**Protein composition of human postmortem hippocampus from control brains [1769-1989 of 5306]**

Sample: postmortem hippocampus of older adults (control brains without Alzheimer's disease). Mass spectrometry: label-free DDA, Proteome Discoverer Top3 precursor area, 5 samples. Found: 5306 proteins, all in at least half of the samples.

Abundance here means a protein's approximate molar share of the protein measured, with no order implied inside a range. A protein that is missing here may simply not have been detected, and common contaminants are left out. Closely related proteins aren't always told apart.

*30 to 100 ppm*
symbol	protein name
ABCA2	ATP-binding cassette sub-family A member 2
ABCD3	ATP-binding cassette sub-family D member 3
ABCE1	ATP-binding cassette sub-family E member 1
ACADM	Medium-chain specific acyl-CoA dehydrogenase, mitochondrial
ACIN1	Apoptotic chromatin condensation inducer in the nucleus
ACSL1	Long-chain-fatty-acid--CoA ligase 1
ACSL3	Fatty acid CoA ligase Acsl3
ADAM10	Disintegrin and metalloproteinase domain-containing protein 10
ADAM23	Disintegrin and metalloproteinase domain-containing protein 23
ADGRB2	Adhesion G protein-coupled receptor B2
ADGRL3	Adhesion G protein-coupled receptor L3
AKAP12	A-kinase anchor protein 12
ALDH3A2	Aldehyde dehydrogenase family 3 member A2
APOL2	Apolipoprotein L2
APPL1	DCC-interacting protein 13-alpha
ARF5	ADP-ribosylation factor 5
ARFGEF2	Brefeldin A-inhibited guanine nucleotide-exchange protein 2
ARHGAP39	Rho GTPase-activating protein 39
ATAD1	Outer mitochondrial transmembrane helix translocase
ATE1	Arginyl-tRNA--protein transferase 1
ATG16L1	Autophagy-related protein 16-1
BCS1L	Mitochondrial chaperone BCS1
BDH2	Dehydrogenase/reductase SDR family member 6
BOLA2	BolA-like protein 2
BPNT1	3'(2'),5'-bisphosphate nucleotidase 1
BRK1	Protein BRICK1
BSCL2	Seipin
C11orf68	UPF0696 protein C11orf68
C1QB	Complement C1q subcomponent subunit B
C2CD5	C2 domain-containing protein 5
CALU	Calumenin
CAMSAP2	Calmodulin-regulated spectrin-associated protein 2
CAVIN2	Caveolae-associated protein 2
CCDC127	Coiled-coil domain-containing protein 127
CCDC88A	Girdin
CCNY	Cyclin-Y
CDIPT	CDP-diacylglycerol--inositol 3-phosphatidyltransferase
CHP1	Calcineurin B homologous protein 1
CIAO3	Cytosolic iron-sulfur assembly component 3
CKAP5	Cytoskeleton-associated protein 5
CNTFR	Ciliary neurotrophic factor receptor subunit alpha
CPLX1	Complexin-1
CPNE1	Copine-1
CPNE3	Copine-3
CPNE8	Copine-8
CPSF6	Cleavage and polyadenylation specificity factor subunit 6
CUL1	Cullin-1
DBT	Lipoamide acyltransferase component of branched-chain alpha-keto acid dehydrogenase complex, mitochondrial
DCAKD	Dephospho-CoA kinase domain-containing protein
DCTN1	Dynactin subunit 1
DDX3X	ATP-dependent RNA helicase DDX3X
DDX6	Probable ATP-dependent RNA helicase DDX6
DIS3L2	DIS3-like exonuclease 2
DLGAP1	Disks large-associated protein 1
DNM1	Dynamin-1
DNPEP	Aspartyl aminopeptidase
DOCK9	Dedicator of cytokinesis protein 9
DPP7	Dipeptidyl peptidase 2
DSP	Desmoplakin
ECI2	Enoyl-CoA delta isomerase 2
EIF3E	Eukaryotic translation initiation factor 3 subunit E
EIF3I	Eukaryotic translation initiation factor 3 subunit I
EIF4A1	Eukaryotic initiation factor 4A-I
EMC1	ER membrane protein complex subunit 1
EPPK1	Epiplakin
ERMP1	Endoplasmic reticulum metallopeptidase 1
ESD	S-formylglutathione hydrolase
ETF1	Eukaryotic peptide chain release factor subunit 1
ETFA	Electron transfer flavoprotein subunit alpha, mitochondrial
EXOC1	Exocyst complex component 1
FAM98A	Protein FAM98A
FBXL16	F-box/LRR-repeat protein 16
FGF1	Fibroblast growth factor 1
FUBP1	Far upstream element-binding protein 1
FXR1	RNA-binding protein FXR1
GABRA1	Gamma-aminobutyric acid receptor subunit alpha-1
GCAT	2-amino-3-ketobutyrate coenzyme A ligase, mitochondrial
GGT7	Glutathione hydrolase 7
GIGYF2	GRB10-interacting GYF protein 2
GLG1	Golgi apparatus protein 1
GOLGA2	Golgin subfamily A member 2
GPRC5B	G-protein coupled receptor family C group 5 member B
GRK2	Beta-adrenergic receptor kinase 1
GYG1	Glycogenin-1
HDAC11	Histone deacetylase 11
HIBCH	3-hydroxyisobutyryl-CoA hydrolase, mitochondrial
HNRNPF	Heterogeneous nuclear ribonucleoprotein F
HNRNPL	Heterogeneous nuclear ribonucleoprotein L
HOMER2	Homer protein homolog 2
HOOK3	Protein Hook homolog 3
HPCAL4	Hippocalcin-like protein 4
HPX	Hemopexin
ILK	Scaffold protein ILK
ITGAV	Integrin alpha-V
JAKMIP1	Janus kinase and microtubule-interacting protein 1
JAM3	Junctional adhesion molecule C
KIF21B	Kinesin-like protein KIF21B
KLC2	Kinesin light chain 2
KTN1	Kinectin
LGALS3BP	Galectin-3-binding protein
LRIG1	Leucine-rich repeats and immunoglobulin-like domains protein 1
LRRC40	Leucine-rich repeat-containing protein 40
LRRC8A	Volume-regulated anion channel subunit LRRC8A
MAP2K2	Dual specificity mitogen-activated protein kinase kinase 2
MAP4K4	Mitogen-activated protein kinase kinase kinase kinase 4
MARK1	Serine/threonine-protein kinase MARK1
MBOAT7	Membrane-bound acylglycerophosphatidylinositol O-acyltransferase MBOAT7
MECP2	Methyl-CpG-binding protein 2
MLF2	Myeloid leukemia factor 2
MRPL58	Large ribosomal subunit protein mL62
NBAS	NBAS subunit of NRZ tethering complex
NCOA7	Nuclear receptor coactivator 7
NIBAN2	Protein Niban 2
NID2	Nidogen-2
NOP56	Nucleolar protein 56
NPTX2	Neuronal pentraxin-2
NRP2	Neuropilin-2
NSUN2	RNA cytosine C(5)-methyltransferase NSUN2
NUDCD3	NudC domain-containing protein 3
NUDT5	ADP-sugar pyrophosphatase
NUP93	Nuclear pore complex protein Nup93
OLFML1	Olfactomedin-like protein 1
P2RX7	P2X purinoceptor 7
PACS2	Phosphofurin acidic cluster sorting protein 2
PACSIN2	Protein kinase C and casein kinase substrate in neurons protein 2
PALM2AKAP2	PALM2-AKAP2 fusion protein
PCDH7	Protocadherin-7
PCK2	Phosphoenolpyruvate carboxykinase [GTP], mitochondrial
PDK3	[Pyruvate dehydrogenase (acetyl-transferring)] kinase isozyme 3, mitochondrial
PDLIM5	PDZ and LIM domain protein 5
PFDN2	Prefoldin subunit 2
PGBD5	PiggyBac transposable element-derived protein 5
PGRMC2	Membrane-associated progesterone receptor component 2
PHKB	Phosphorylase b kinase regulatory subunit beta
PICALM	Phosphatidylinositol-binding clathrin assembly protein
PIK3C3	Phosphatidylinositol 3-kinase catalytic subunit type 3
PLAA	Phospholipase A-2-activating protein
PPP1R2	Protein phosphatase inhibitor 2
PPP6R2	Serine/threonine-protein phosphatase 6 regulatory subunit 2
PRKAA1	5'-AMP-activated protein kinase catalytic subunit alpha-1
PSD2	PH and SEC7 domain-containing protein 2
PSIP1	PC4 and SFRS1-interacting protein
PSMA4	Proteasome subunit alpha type-4
PSMB1	Proteasome subunit beta type-1
PSMD4	26S proteasome non-ATPase regulatory subunit 4
PSME2	Proteasome activator complex subunit 2
PSMF1	Proteasome inhibitor PI31 subunit
QPRT	Nicotinate-nucleotide pyrophosphorylase [carboxylating]
RAB12	Ras-related protein Rab-12
RAB15	Ras-related protein Rab-15
RAB39B	Ras-related protein Rab-39B
RAB3GAP1	Rab3 GTPase-activating protein catalytic subunit
RABL6	Rab-like protein 6
RALGAPB	Ral GTPase-activating protein subunit beta
RANBP9	Ran-binding protein 9
RBM14	RNA-binding protein 14
RNPEP	Aminopeptidase B
RPL36A	Large ribosomal subunit protein eL42
RPS10	Small ribosomal subunit protein eS10
RPS29	Small ribosomal subunit protein uS14
RRAGA	Ras-related GTP-binding protein A
RRAS2	Ras-related protein R-Ras2
RTCA	RNA 3'-terminal phosphate cyclase
RUFY3	Protein RUFY3
RUNDC3A	RUN domain-containing protein 3A
SAFB	Scaffold attachment factor B1
SAMHD1	Deoxynucleoside triphosphate triphosphohydrolase SAMHD1
SART3	Spliceosome associated factor 3, U4/U6 recycling protein
SCFD1	Sec1 family domain-containing protein 1
SCO1	Protein SCO1 homolog, mitochondrial
SEC13	Protein SEC13 homolog
SEPTIN10	Septin-10
SET	Protein SET
SF3B3	Splicing factor 3B subunit 3
SIRT5	NAD-dependent protein deacylase sirtuin-5, mitochondrial
SKIC2	Superkiller complex protein 2
SLC25A24	Mitochondrial adenyl nucleotide antiporter SLC25A24
SLC27A4	Long-chain fatty acid transport protein 4
SLC6A7	Sodium-dependent proline transporter
SLC7A11	Cystine/glutamate transporter
SLC9A1	Sodium/hydrogen exchanger 1
SMC3	Structural maintenance of chromosomes protein 3
SNX5	Sorting nexin-5
SORL1	Sortilin-related receptor
SORT1	Sortilin
SPART	Spartin
SPATA2	Spermatogenesis-associated protein 2
SPECC1	Cytospin-B
SRSF10	Serine/arginine-rich splicing factor 10
SRSF3	Serine/arginine-rich splicing factor 3
SRSF7	Serine/arginine-rich splicing factor 7
STAT1	Signal transducer and activator of transcription 1-alpha/beta
STMN4	Stathmin-4
STX4	Syntaxin-4
SYNJ1	Synaptojanin-1
SYTL5	Synaptotagmin-like protein 5
TARDBP	TAR DNA-binding protein 43
TINAGL1	Tubulointerstitial nephritis antigen-like
TKFC	Triokinase/FMN cyclase
TMEM109	Voltage-gated monoatomic cation channel TMEM109
TMEM94	Transmembrane protein 94
TMOD1	Tropomodulin-1
TPD52	Tumor protein D52
TRAPPC14	Trafficking protein particle complex subunit 14
TRIO	Triple functional domain protein
TRMT10C	tRNA methyltransferase 10 homolog C
TSC2	Tuberin
TSPAN18	Tetraspanin-18
TTC9C	Tetratricopeptide repeat protein 9C
TTLL12	Tubulin--tyrosine ligase-like protein 12
U2AF2	Splicing factor U2AF 65 kDa subunit
UBE4A	Ubiquitin conjugation factor E4 A
UBR3	E3 ubiquitin-protein ligase UBR3
USP8	Ubiquitin carboxyl-terminal hydrolase 8
VCPIP1	Deubiquitinating protein VCPIP1
VWA5A	von Willebrand factor A domain-containing protein 5A
WDFY3	WD repeat and FYVE domain-containing protein 3
WNK1	Serine/threonine-protein kinase WNK1
XKR4	XK-related protein 4
ZFYVE21	Zinc finger FYVE domain-containing protein 21
ZSCAN18	Zinc finger and SCAN domain-containing protein 18